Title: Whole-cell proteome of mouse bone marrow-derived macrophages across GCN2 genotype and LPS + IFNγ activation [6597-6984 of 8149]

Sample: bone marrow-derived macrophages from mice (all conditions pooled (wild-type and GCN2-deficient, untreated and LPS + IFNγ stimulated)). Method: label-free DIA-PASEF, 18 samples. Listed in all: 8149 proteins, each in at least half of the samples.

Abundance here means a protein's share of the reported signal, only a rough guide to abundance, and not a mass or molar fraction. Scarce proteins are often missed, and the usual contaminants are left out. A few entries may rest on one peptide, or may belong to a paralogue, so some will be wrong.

Ptdss2 (Phosphatidylserine synthase 2): 6.3 ppm; Creb5 (Cyclic AMP-responsive element-binding protein 5): 6.3 ppm, seen in 17 of 18; Hycc2 (Hyccin 2): 6.3 ppm; Atm (Serine-protein kinase ATM): 6.3 ppm; Chn2 (Chimaerin): 6.3 ppm; Dgkd (Diacylglycerol kinase delta): 6.3 ppm; Senp3 (Sentrin-specific protease 3): 6.3 ppm; Coil (Coilin): 6.3 ppm; Cflar (CASP8 and FADD-like apoptosis regulator): 6.3 ppm, seen in 17 of 18; Vcpkmt (Protein N-lysine methyltransferase METTL21D): 6.3 ppm; Slc49a4 (Solute carrier family 49 member 4): 6.3 ppm, seen in 17 of 18; Rbfa (Putative ribosome-binding factor A, mitochondrial): 6.2 ppm, seen in 16 of 18; Ehbp1 (EH domain-binding protein 1): 6.2 ppm; Zfand1 (AN1-type zinc finger protein 1): 6.2 ppm; Proser1 (Proline and serine-rich protein 1): 6.2 ppm.
Etv3 (ETS translocation variant 3): 6.2 ppm; Ddhd1 (Phospholipase DDHD1): 6.2 ppm; Furin (Furin): 6.2 ppm; Pus3 (tRNA pseudouridine(38/39) synthase): 6.2 ppm, seen in 16 of 18; Tmem86a (Lysoplasmalogenase TMEM86A): 6.2 ppm, seen in 14 of 18; Mfn1 (Mitofusin-1): 6.2 ppm; Q8BGC1 (UPF0489 protein C5orf22 homolog): 6.2 ppm; Uvssa (UV-stimulated scaffold protein A): 6.2 ppm, seen in 16 of 18; Ing3 (Inhibitor of growth protein 3): 6.2 ppm; Cdkn2d (Cyclin-dependent kinase 4 inhibitor D): 6.2 ppm, seen in 17 of 18; Map3k11 (Mitogen-activated protein kinase kinase kinase 11): 6.2 ppm; Cntrl (Centriolin): 6.2 ppm; Spc24 (Kinetochore protein Spc24): 6.2 ppm; Ranbp6 (Ran-binding protein 6): 6.2 ppm; Hmga2 (High mobility group protein HMGI-C): 6.2 ppm.
Gng7 (Guanine nucleotide-binding protein G(I)/G(S)/G(O) subunit gamma-7): 6.2 ppm; Dhx57 (Putative ATP-dependent RNA helicase DHX57): 6.1 ppm; Arl14ep (ARL14 effector protein): 6.1 ppm; Rhbdd1 (Rhomboid-related protein 4): 6.1 ppm; Spdl1 (Protein Spindly): 6.1 ppm, seen in 17 of 18; Klhdc10 (Kelch domain-containing protein 10): 6.1 ppm, seen in 17 of 18; Rbm12b2 (RNA-binding protein 12B-B): 6.1 ppm; Opalin (Opalin): 6.1 ppm, seen in 16 of 18; Pld2 (Phospholipase D2): 6.1 ppm; Ikbip (Inhibitor of nuclear factor kappa-B kinase-interacting protein): 6.1 ppm, seen in 17 of 18; Caskin1 (Caskin-1): 6.1 ppm; Eif4ebp1 (Eukaryotic translation initiation factor 4E-binding protein 1): 6.1 ppm; Rasgef1b (Ras-GEF domain-containing family member 1B): 6.1 ppm; Rnf19b (E3 ubiquitin-protein ligase RNF19B): 6.1 ppm; Ten1 (CST complex subunit TEN1): 6.1 ppm.
Ift20 (Intraflagellar transport protein 20 homolog): 6.1 ppm; Thap11 (THAP domain-containing protein 11): 6.1 ppm; Cdca5 (Sororin): 6.1 ppm, seen in 13 of 18; Nav1 (Neuron navigator 1): 6.1 ppm; Eif2ak3 (Eukaryotic translation initiation factor 2-alpha kinase 3): 6.1 ppm; Selenos (Selenoprotein S): 6.1 ppm; Rtn1 (Reticulon-1): 6.1 ppm; Rad51ap1 (RAD51-associated protein 1): 6.1 ppm, seen in 15 of 18; Slc25a17 (Peroxisomal membrane protein PMP34): 6.1 ppm; Rusc2 (Iporin): 6.1 ppm; Ppic (Peptidyl-prolyl cis-trans isomerase C): 6.1 ppm; Bub1 (Mitotic checkpoint serine/threonine-protein kinase BUB1): 6.1 ppm, seen in 10 of 18; Tab3 (TGF-beta-activated kinase 1 and MAP3K7-binding protein 3): 6.1 ppm; S100a8 (Protein S100-A8): 6.1 ppm; Dbx1 (Homeobox protein DBX1): 6.1 ppm, seen in 16 of 18.
Fitm2 (Acyl-coenzyme A diphosphatase FITM2): 6 ppm, seen in 15 of 18; Smg6 (Telomerase-binding protein EST1A): 6 ppm; Als2cl (ALS2 C-terminal-like protein): 6 ppm; Pex26 (Peroxisome assembly protein 26): 6 ppm; Senp8 (Sentrin-specific protease 8): 6 ppm; Timm10b (Mitochondrial import inner membrane translocase subunit Tim10 B): 6 ppm; Cerk (Ceramide kinase): 6 ppm; Kctd9 (BTB/POZ domain-containing protein KCTD9): 6 ppm; Ints6l (Integrator complex subunit 6-like): 6 ppm; Trim36 (E3 ubiquitin-protein ligase Trim36): 6 ppm; Tyw3 (tRNA wybutosine-synthesizing protein 3 homolog): 6 ppm; Kat2b (Histone acetyltransferase KAT2B): 6 ppm; 2210010C04Rik (RIKEN cDNA 2210010C04 gene): 6 ppm; Shcbp1 (SHC SH2 domain-binding protein 1): 6 ppm; Tnfrsf1a (Tumor necrosis factor receptor superfamily member 1A): 6 ppm.
Nol4l (Nucleolar protein 4-like): 6 ppm; Icmt (Protein-S-isoprenylcysteine O-methyltransferase): 6 ppm; Foxp1 (Forkhead box protein P1): 6 ppm; Ip6k1 (Inositol hexakisphosphate kinase 1): 6 ppm; 3110009E18Rik (UPF0538 protein C2orf76 homolog): 6 ppm; Med24 (Mediator of RNA polymerase II transcription subunit 24): 6 ppm; Ormdl1 (ORM1-like protein 1): 6 ppm; Zfp91 (E3 ubiquitin-protein ligase ZFP91): 6 ppm; Rgs18 (Regulator of G-protein signaling 18): 6 ppm; B3gat3 (Galactosylgalactosylxylosylprotein 3-beta-glucuronosyltransferase 3): 5.9 ppm; Egr2 (E3 SUMO-protein ligase EGR2): 5.9 ppm, seen in 17 of 18; Gbp4 (Guanylate-binding protein 4): 5.9 ppm, seen in 17 of 18; Nkap (NF-kappa-B-activating protein): 5.9 ppm; C2cd2 (C2 domain-containing protein 2): 5.9 ppm; Adcy9 (Adenylate cyclase type 9): 5.9 ppm.
Atg13 (Autophagy-related protein 13): 5.9 ppm; Tirap (Toll/interleukin-1 receptor domain-containing adapter protein): 5.9 ppm; Cul9 (Cullin-9): 5.9 ppm; Arid4a (AT-rich interactive domain-containing protein 4A): 5.9 ppm; Synj2bp (Synaptojanin-2-binding protein): 5.9 ppm; Msl2 (E3 ubiquitin-protein ligase MSL2): 5.9 ppm; Tnfrsf26 (Tumor necrosis factor receptor superfamily member 26): 5.9 ppm; Rgs3 (Regulator of G-protein signaling 3): 5.9 ppm; Syn1 (Synapsin-1): 5.9 ppm; Cbx8 (Chromobox protein homolog 8): 5.9 ppm; Rest (RE1-silencing transcription factor): 5.9 ppm; Mgat5 (Alpha-1,6-mannosylglycoprotein 6-beta-N-acetylglucosaminyltransferase A): 5.9 ppm; Suv39h2 (Histone-lysine N-methyltransferase SUV39H2): 5.9 ppm; Tmem41a (Transmembrane protein 41A): 5.9 ppm; Rps19bp1 (Active regulator of SIRT1): 5.9 ppm.
Hus1 (Checkpoint protein HUS1): 5.9 ppm; Edil3 (EGF-like repeat and discoidin I-like domain-containing protein 3): 5.9 ppm; Sdf2 (Stromal cell-derived factor 2): 5.9 ppm; Foxo3 (Forkhead box protein O3): 5.9 ppm; Cdk17 (Cyclin-dependent kinase 17): 5.9 ppm; Ryr2 (Ryanodine receptor 2): 5.9 ppm, seen in 14 of 18; Mus81 (Structure-specific endonuclease subunit MUS81): 5.9 ppm, seen in 14 of 18; Fastkd5 (FAST kinase domain-containing protein 5, mitochondrial): 5.9 ppm; Gdf3 (Growth/differentiation factor 3): 5.9 ppm; Dhx8 (ATP-dependent RNA helicase DHX8): 5.9 ppm; Shroom1 (Protein Shroom1): 5.9 ppm, seen in 15 of 18; Brms1 (Breast cancer metastasis-suppressor 1 homolog): 5.9 ppm; Nsun4 (5-cytosine rRNA methyltransferase NSUN4): 5.8 ppm; Rybp (RING1 and YY1-binding protein): 5.8 ppm; Cib1 (Calcium and integrin-binding protein 1): 5.8 ppm.
Med26 (Mediator of RNA polymerase II transcription subunit 26): 5.8 ppm; Abcd4 (Lysosomal cobalamin transporter ABCD4): 5.8 ppm; Trps1 (Zinc finger transcription factor Trps1): 5.8 ppm; Noct (Nocturnin): 5.8 ppm; Tulp3 (Tubby-related protein 3): 5.8 ppm; Haghl (Hydroxyacylglutathione hydrolase-like protein): 5.8 ppm; Mapda (N6-Methyl-AMP deaminase): 5.8 ppm; Clec5a (C-type lectin domain family 5 member A): 5.8 ppm; Armc5 (Armadillo repeat-containing protein 5): 5.8 ppm; Chd1l (Chromodomain-helicase-DNA-binding protein 1-like): 5.8 ppm; Tasor2 (Protein TASOR 2): 5.8 ppm; Prdm10 (PR domain zinc finger protein 10): 5.8 ppm; Sipa1l2 (Signal-induced proliferation-associated 1-like protein 2): 5.8 ppm; Nlrp1a (NACHT, LRR and PYD domains-containing protein 1a): 5.8 ppm; Zdhhc18 (Palmitoyltransferase ZDHHC18): 5.8 ppm.
Wdr83 (WD repeat domain-containing protein 83): 5.8 ppm; Trim65 (E3 ubiquitin-protein ligase TRIM65): 5.8 ppm; Fau (Ubiquitin-like FUBI-ribosomal protein eS30 fusion protein): 5.7 ppm; Kiaa0513 (Uncharacterized protein KIAA0513): 5.7 ppm; Mrgbp (MRG/MORF4L-binding protein): 5.7 ppm; Mrpl54 (Large ribosomal subunit protein mL54): 5.7 ppm; Aebp2 (Zinc finger protein AEBP2): 5.7 ppm; Col12a1 (Collagen alpha-1(XII) chain): 5.7 ppm; Cenph (Centromere protein H): 5.7 ppm; Mief1 (Mitochondrial dynamics protein MID51): 5.7 ppm; Rint1 (RAD50-interacting protein 1): 5.7 ppm; Ngp (Neutrophilic granule protein): 5.7 ppm, seen in 12 of 18; Clec7a (C-type lectin domain family 7 member A): 5.7 ppm; Q9D9H8 (Mitochondrial protein C2orf69 homolog): 5.7 ppm; Bbx (HMG box transcription factor BBX): 5.7 ppm.
Stard9 (StAR-related lipid transfer protein 9): 5.7 ppm; Pask (PAS domain-containing serine/threonine-protein kinase): 5.7 ppm; Rad1 (Cell cycle checkpoint protein RAD1): 5.7 ppm; Ncoa4 (Nuclear receptor coactivator 4): 5.7 ppm; Retsat (All-trans-retinol 13,14-reductase): 5.7 ppm; Iqch (IQ domain-containing protein H): 5.7 ppm, seen in 14 of 18; Pop5 (Ribonuclease P/MRP protein subunit POP5): 5.7 ppm, seen in 17 of 18; Cdk5rap2 (CDK5 regulatory subunit-associated protein 2): 5.7 ppm; Pram1 (PML-RARA-regulated adapter molecule 1): 5.7 ppm; Ect2 (Protein ECT2): 5.7 ppm, seen in 12 of 18; Kat8 (Histone acetyltransferase KAT8): 5.6 ppm; Axin1 (Axin-1): 5.6 ppm, seen in 16 of 18; Hif1an (Hypoxia-inducible factor 1-alpha inhibitor): 5.6 ppm, seen in 17 of 18; Clec4a3 (C-type lectin domain family 4, member a3): 5.6 ppm, seen in 12 of 18; Knstrn (Small kinetochore-associated protein): 5.6 ppm, seen in 17 of 18.
Gkap1 (G kinase-anchoring protein 1): 5.6 ppm; Tmcc3 (Transmembrane and coiled-coil domain protein 3): 5.6 ppm; Nop10 (H/ACA ribonucleoprotein complex subunit 3): 5.6 ppm; Xrcc6 (X-ray repair cross-complementing protein 6): 5.6 ppm; Alg1 (Chitobiosyldiphosphodolichol beta-mannosyltransferase): 5.6 ppm; Tnfrsf23 (Tumor necrosis factor receptor superfamily member 23): 5.6 ppm; Paat (ATPase PAAT): 5.6 ppm; Orc1 (Origin recognition complex subunit 1): 5.6 ppm; Wipf2 (WAS/WASL-interacting protein family member 2): 5.6 ppm, seen in 15 of 18; Mcoln2 (Mucolipin-2): 5.6 ppm; Rrm2 (Ribonucleoside-diphosphate reductase subunit M2): 5.6 ppm, seen in 16 of 18; Zfp384 (Zinc finger protein 384): 5.6 ppm; Oma1 (Metalloendopeptidase OMA1, mitochondrial): 5.6 ppm; Oxnad1 (Oxidoreductase NAD-binding domain-containing protein 1): 5.6 ppm; Lsm14b (Protein LSM14 homolog B): 5.6 ppm.
Mark3 (MAP/microtubule affinity-regulating kinase 3): 5.6 ppm; Tarbp1 (tRNA (guanosine(18)-2'-O)-methyltransferase TARBP1): 5.6 ppm; Kbtbd4 (Kelch repeat and BTB domain-containing protein 4): 5.6 ppm; Rnf130 (E3 ubiquitin-protein ligase RNF130): 5.6 ppm; Atf1 (Cyclic AMP-dependent transcription factor ATF-1): 5.6 ppm; Pnp2 (Purine nucleoside phosphorylase): 5.6 ppm; Mettl21A (Protein N-lysine methyltransferase METTL21A): 5.6 ppm; Fam120b (Constitutive coactivator of peroxisome proliferator-activated receptor gamma): 5.6 ppm, seen in 16 of 18; Znf511 (Zinc finger protein 511): 5.6 ppm; Fgfr1 (Fibroblast growth factor receptor 1): 5.6 ppm; Ly6a (Lymphocyte antigen 6A-2/6E-1): 5.5 ppm; Qpctl (Glutaminyl-peptide cyclotransferase-like protein): 5.5 ppm; Tram2 (Translocating chain-associated membrane protein 2): 5.5 ppm; Chd9 (Chromodomain-helicase-DNA-binding protein 9): 5.5 ppm; Sirt5 (NAD-dependent protein deacylase sirtuin-5, mitochondrial): 5.5 ppm.
Arhgap6 (Rho GTPase-activating protein 6): 5.5 ppm; Slc8b1 (Mitochondrial sodium/calcium exchanger protein): 5.5 ppm; Garre1 (Granule-associated Rac and RHOG effector 1): 5.5 ppm; Fn3krp (Ketosamine-3-kinase): 5.5 ppm; Ccnt1 (Cyclin-T1): 5.5 ppm; Odf2 (Outer dense fiber protein 2): 5.5 ppm; Usp35 (Ubiquitin-specific peptidase 35): 5.5 ppm; Phlpp1 (PH domain leucine-rich repeat-containing protein phosphatase 1): 5.5 ppm; Eapp (E2F-associated phosphoprotein): 5.5 ppm; Tfcp2 (Alpha-globin transcription factor CP2): 5.5 ppm; Rnf170 (E3 ubiquitin-protein ligase RNF170): 5.5 ppm; Pan2 (PAN2-PAN3 deadenylation complex catalytic subunit Pan2): 5.5 ppm; Bag2 (BAG family molecular chaperone regulator 2): 5.5 ppm; Dpcd (Protein DPCD): 5.5 ppm; Shb (SH2 domain-containing adapter protein B): 5.5 ppm, seen in 14 of 18.
Stxbp4 (Syntaxin-binding protein 4): 5.5 ppm; Pol (Retrovirus-related Pol polyprotein): 5.5 ppm, seen in 16 of 18; Hps1 (BLOC-3 complex member HPS1): 5.5 ppm; Rmnd1 (Required for meiotic nuclear division protein 1 homolog): 5.5 ppm; Asxl2 (Putative Polycomb group protein ASXL2): 5.5 ppm; Abcb4 (Phosphatidylcholine translocator ABCB4): 5.5 ppm; Dis3l (DIS3-like exonuclease 1): 5.5 ppm; Tbc1d25 (TBC1 domain family member 25): 5.5 ppm; Zmiz2 (Zinc finger MIZ domain-containing protein 2): 5.5 ppm; Nbeal1 (Neurobeachin-like 1): 5.5 ppm; Dtx2 (Probable E3 ubiquitin-protein ligase DTX2): 5.4 ppm; Eif4ebp2 (Eukaryotic translation initiation factor 4E-binding protein 2): 5.4 ppm; Ccdc137 (Coiled-coil domain-containing protein 137): 5.4 ppm; Uxs1 (UDP-glucuronic acid decarboxylase 1): 5.4 ppm; Trmt44 (Probable tRNA (uracil-O(2)-)-methyltransferase): 5.4 ppm.
Nbr1 (Next to BRCA1 gene 1 protein): 5.4 ppm; Mbp (Myelin basic protein): 5.4 ppm, seen in 16 of 18; Tmem222 (Transmembrane protein 222): 5.4 ppm; Cenpl (Centromere protein L): 5.4 ppm, seen in 17 of 18; Ell2 (RNA polymerase II elongation factor ELL2): 5.4 ppm, seen in 16 of 18; Dpys (Dihydropyrimidinase): 5.4 ppm; Uqcc4 (Ubiquinol-cytochrome c reductase complex assembly factor 4): 5.4 ppm; Abca9 (ATP-binding cassette sub-family A member 9): 5.4 ppm; Ecd (Protein ecdysoneless homolog): 5.4 ppm; Mast2 (Microtubule-associated serine/threonine-protein kinase 2): 5.4 ppm, seen in 16 of 18; Zfp217 (Zinc finger protein 217): 5.4 ppm; Ccnb2 (G2/mitotic-specific cyclin-B2): 5.4 ppm, seen in 17 of 18; Lrrc31 (Leucine-rich repeat-containing 31): 5.4 ppm, seen in 11 of 18; Slc38a2 (Sodium-coupled neutral amino acid symporter 2): 5.4 ppm; Ttc12 (Tetratricopeptide repeat protein 12): 5.4 ppm.
Ptprm (Receptor-type tyrosine-protein phosphatase mu): 5.4 ppm; Mettl5 (rRNA N(6)-adenosine-methyltransferase METTL5): 5.4 ppm, seen in 16 of 18; Coq8a (Atypical kinase COQ8A, mitochondrial): 5.4 ppm; Slc30a4 (Probable proton-coupled zinc antiporter SLC30A4): 5.4 ppm; Sdad1 (Protein SDA1 homolog): 5.4 ppm; Aldh5a1 (Succinate-semialdehyde dehydrogenase, mitochondrial): 5.4 ppm; Tefm (Transcription elongation factor, mitochondrial): 5.4 ppm; Mgmt (Methylated-DNA--protein-cysteine methyltransferase): 5.3 ppm, seen in 17 of 18; Ddx49 (Probable ATP-dependent RNA helicase DDX49): 5.3 ppm; Wdr76 (WD repeat-containing protein 76): 5.3 ppm, seen in 17 of 18; Smurf2 (E3 ubiquitin-protein ligase SMURF2): 5.3 ppm; Mettl9 (Protein-L-histidine N-pros-methyltransferase): 5.3 ppm, seen in 17 of 18; Mto1 (5-taurinomethyluridine-[tRNA] synthase subunit MTO1, mitochondrial): 5.3 ppm; Rsrp1 (Arginine/serine-rich protein 1): 5.3 ppm; Col5a1 (Collagen alpha-1(V) chain): 5.3 ppm.
Slamf8 (SLAM family member 8): 5.3 ppm, seen in 12 of 18; Adck5 (Uncharacterized aarF domain-containing protein kinase 5): 5.3 ppm; Cd59a (CD59A glycoprotein): 5.3 ppm; Snap91 (Clathrin coat assembly protein AP180): 5.3 ppm, seen in 16 of 18; Cfap410 (Cilia- and flagella-associated protein 410): 5.3 ppm; Caskin2 (Caskin-2): 5.3 ppm; Heca (Hdc homolog, cell cycle regulator): 5.3 ppm; Pomk (Protein O-mannose kinase): 5.3 ppm; Rasgrp3 (RAS, guanyl-releasing protein 3): 5.3 ppm, seen in 16 of 18; Setdb1 (Histone-lysine N-methyltransferase SETDB1): 5.3 ppm; Lrrk2 (Leucine-rich repeat serine/threonine-protein kinase 2): 5.3 ppm; Nme6 (Nucleoside diphosphate kinase 6): 5.3 ppm; Bcl2l14 (Apoptosis facilitator Bcl-2-like protein 14): 5.3 ppm, seen in 9 of 18; Nudt4 (Diphosphoinositol polyphosphate phosphohydrolase 2): 5.3 ppm; Cinp (Cyclin-dependent kinase 2-interacting protein): 5.3 ppm.
Tecpr2 (Tectonin beta-propeller repeat-containing 2): 5.3 ppm; Fkbp11 (Peptidyl-prolyl cis-trans isomerase FKBP11): 5.3 ppm; Ube2d2b (Ubiquitin-conjugating enzyme E2 D2B): 5.3 ppm; Pphln1 (Periphilin-1): 5.3 ppm; Txlng (Gamma-taxilin): 5.3 ppm; Atf7 (Cyclic AMP-dependent transcription factor ATF-7): 5.3 ppm; Cyb5d2 (Neuferricin): 5.2 ppm, seen in 16 of 18; Acvr1 (Activin receptor type-1): 5.2 ppm, seen in 16 of 18; Slc7a5 (Large neutral amino acids transporter small subunit 1): 5.2 ppm; Lrr1 (Leucine-rich repeat protein 1): 5.2 ppm, seen in 16 of 18; Nkapd1 (NKAP domain-containing 1): 5.2 ppm; Edem2 (ER degradation-enhancing alpha-mannosidase-like protein 2): 5.2 ppm; Mnt (Max-binding protein MNT): 5.2 ppm; Gm50478 (Predicted gene, 50478): 5.2 ppm, seen in 16 of 18; Cbx4 (E3 SUMO-protein ligase CBX4): 5.2 ppm.
Ift140 (Intraflagellar transport protein 140 homolog): 5.2 ppm; Custos (Protein CUSTOS): 5.2 ppm; Csnk1g2 (Casein kinase I isoform gamma-2): 5.2 ppm; Polr3k (DNA-directed RNA polymerase III subunit RPC10): 5.2 ppm; Traf3 (TNF receptor-associated factor 3): 5.2 ppm; Gtf2h1 (General transcription factor IIH subunit 1): 5.2 ppm; Rabepk (Rab9 effector protein with kelch motifs): 5.2 ppm; Abraxas1 (BRCA1-A complex subunit Abraxas 1): 5.2 ppm; Tsen54 (tRNA-splicing endonuclease subunit Sen54): 5.2 ppm; Vars2 (Valine--tRNA ligase, mitochondrial): 5.2 ppm; Znf22 (Zinc finger protein 22): 5.2 ppm; Ghdc (GH3 domain-containing protein): 5.2 ppm; Fem1b (Protein fem-1 homolog B): 5.2 ppm; Atp1a4 (Sodium/potassium-transporting ATPase subunit alpha-4): 5.2 ppm; Snta1 (Alpha-1-syntrophin): 5.2 ppm.
Arl2bp (ADP-ribosylation factor-like protein 2-binding protein): 5.2 ppm; Frs2 (Fibroblast growth factor receptor substrate 2): 5.2 ppm; Itgb7 (Integrin beta-7): 5.2 ppm; Tbc1d8 (TBC1 domain family member 8): 5.2 ppm; Pigq (Phosphatidylinositol N-acetylglucosaminyltransferase subunit Q): 5.1 ppm; Rit1 (GTP-binding protein Rit1): 5.1 ppm; Clasrp (CLK4-associating serine/arginine rich protein): 5.1 ppm; Cdh2 (Cadherin-2): 5.1 ppm; Clec10a (C-type lectin domain family 10 member A): 5.1 ppm, seen in 16 of 18; Lin37 (Protein lin-37 homolog): 5.1 ppm; Usp40 (Ubiquitin carboxyl-terminal hydrolase 40): 5.1 ppm; Fam53c (Protein FAM53C): 5.1 ppm, seen in 17 of 18; Ext1 (Exostosin-1): 5.1 ppm; Fkrp (Ribitol 5-phosphate transferase FKRP): 5.1 ppm; Ezh1 (Histone-lysine N-methyltransferase EZH1): 5.1 ppm.
Ube2j2 (Ubiquitin-conjugating enzyme E2 J2): 5.1 ppm; Bicra (BRD4-interacting chromatin-remodeling complex-associated protein): 5.1 ppm; Tcp11l2 (T-complex protein 11-like protein 2): 5.1 ppm, seen in 17 of 18; Dynlt3 (Dynein light chain Tctex-type 3): 5.1 ppm; Irf2 (Interferon regulatory factor 2): 5.1 ppm; Atg16l2 (Protein Atg16l2): 5.1 ppm; Csgalnact2 (Chondroitin sulfate N-acetylgalactosaminyltransferase 2): 5.1 ppm; Acot1 (Acyl-coenzyme A thioesterase 1): 5.1 ppm; Rnf169 (E3 ubiquitin-protein ligase RNF169): 5.1 ppm; Plekhf1 (Pleckstrin homology domain-containing family F member 1): 5.1 ppm; Nsd1 (Histone-lysine N-methyltransferase, H3 lysine-36-specific): 5.1 ppm; Talpid3 (Protein TALPID3): 5.1 ppm; Dcp1b (mRNA-decapping enzyme 1B): 5.1 ppm; Svbp (Small vasohibin-binding protein): 5.1 ppm; Kctd20 (BTB/POZ domain-containing protein KCTD20): 5.1 ppm, seen in 17 of 18.
Tagln3 (Transgelin-3): 5.1 ppm, seen in 16 of 18; Znf787 (Zinc finger protein 787): 5.1 ppm; Wdr54 (WD repeat-containing protein 54): 5.1 ppm; Nid2 (Nidogen-2): 5.1 ppm; Slc26a2 (Sulfate transporter): 5.1 ppm; Map4k1 (Mitogen-activated protein kinase kinase kinase kinase 1): 5.1 ppm; Trim43a (Tripartite motif-containing protein 43A): 5 ppm, seen in 17 of 18; Tgif1 (Homeobox protein TGIF1): 5 ppm; Mpp7 (MAGUK p55 subfamily member 7): 5 ppm; Gpbp1l1 (Vasculin-like protein 1): 5 ppm, seen in 16 of 18; Lamb1 (Laminin subunit beta-1): 5 ppm; Mitd1 (MIT domain-containing protein 1): 5 ppm; Them6 (Protein THEM6): 5 ppm; Men1 (Menin): 5 ppm; Tex30 (Testis-expressed protein 30): 5 ppm, seen in 16 of 18.
Syp (Synaptophysin): 5 ppm; Smad3 (Mothers against decapentaplegic homolog 3): 5 ppm; Mrpl42 (Large ribosomal subunit protein mL42): 5 ppm; Scrn3 (Secernin-3): 5 ppm; Fdft1 (Squalene synthase): 5 ppm; Nlrc4 (NLR family CARD domain-containing protein 4): 5 ppm; Cd80 (T-lymphocyte activation antigen CD80): 5 ppm, seen in 12 of 18; Qpct (Glutaminyl-peptide cyclotransferase): 5 ppm; Myh14 (Myosin-14): 5 ppm, seen in 13 of 18; Alg12 (Dol-P-Man:Man(7)GlcNAc(2)-PP-Dol alpha-1,6-mannosyltransferase): 5 ppm; Rubcnl (Protein associated with UVRAG as autophagy enhancer): 5 ppm; C1qtnf5 (Complement C1q tumor necrosis factor-related protein 5): 5 ppm, seen in 15 of 18; Rcn1 (Reticulocalbin-1): 5 ppm; Igfbp5 (Insulin-like growth factor-binding protein 5): 5 ppm, seen in 17 of 18; Cdh11 (Cadherin-11): 5 ppm.
Q5EBG8 (Uncharacterized protein C1orf50 homolog): 5 ppm; Dolpp1 (Dolichyldiphosphatase 1): 5 ppm; Neurl3 (E3 ubiquitin-protein ligase NEURL3): 5 ppm; Fut11 (GDP-fucose protein O-fucosyltransferase 4): 5 ppm; Slc41a2 (Solute carrier family 41 member 2): 5 ppm, seen in 16 of 18; Sh2d3c (SH2 domain-containing protein 3C): 5 ppm; Ivns1abp (Influenza virus NS1A-binding protein homolog): 5 ppm; Rad51c (DNA repair protein RAD51 homolog 3): 5 ppm, seen in 17 of 18; Evi5 (Ecotropic viral integration site 5 protein): 5 ppm; Pim1 (Serine/threonine-protein kinase pim-1): 5 ppm, seen in 12 of 18; Ppan (Suppressor of SWI4 1 homolog): 5 ppm; Ing1 (Inhibitor of growth protein 1): 5 ppm; Ly96 (Lymphocyte antigen 96): 5 ppm; Ddx28 (Probable ATP-dependent RNA helicase DDX28): 5 ppm; Aff4 (AF4/FMR2 family member 4): 5 ppm.
Smyd2 (N-lysine methyltransferase SMYD2): 5 ppm; Rcc1l (RCC1-like G exchanging factor-like protein): 4.9 ppm; Abl1 (Tyrosine-protein kinase ABL1): 4.9 ppm; Cav2 (Caveolin-2): 4.9 ppm; Ppp2r3c (Serine/threonine-protein phosphatase 2A regulatory subunit B'' subunit gamma): 4.9 ppm; Zfand3 (AN1-type zinc finger protein 3): 4.9 ppm; Cald1 (Caldesmon 1): 4.9 ppm; Nat9 (Alpha/beta-tubulin-N-acetyltransferase 9): 4.9 ppm; Sft2d2 (Vesicle transport protein SFT2B): 4.9 ppm; Padi4 (Protein-arginine deiminase type-4): 4.9 ppm; Znf609 (Zinc finger protein 609): 4.9 ppm; Polr3d (DNA-directed RNA polymerase III subunit RPC4): 4.9 ppm; Rassf3 (Ras association domain-containing protein 3): 4.9 ppm.